**Fjoh_2466 TonB-dependent receptor, Flavobacterium johnsoniae [A5FH32]**

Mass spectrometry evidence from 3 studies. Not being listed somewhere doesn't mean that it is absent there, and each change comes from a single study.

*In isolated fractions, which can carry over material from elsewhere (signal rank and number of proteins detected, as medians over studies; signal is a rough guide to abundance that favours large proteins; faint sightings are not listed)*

* cultured cells, membranes [no. 120 of 1800 (1 study)]
* cultured cells, outer membrane [no. 230 of 1800 (1 study)]
* cultured cells, culture medium [no. 310 of 1200 (1 study)]
* cultured cells, soluble fraction [no. 640 of 2400 (1 study)]

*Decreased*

* BamA depletion (aTC removed 6 h) vs BamA induced (with aTC) [membranes of Flavobacterium johnsoniae UW101 bamA depletion strain grown in CYE medium]: 2.8× (n=3)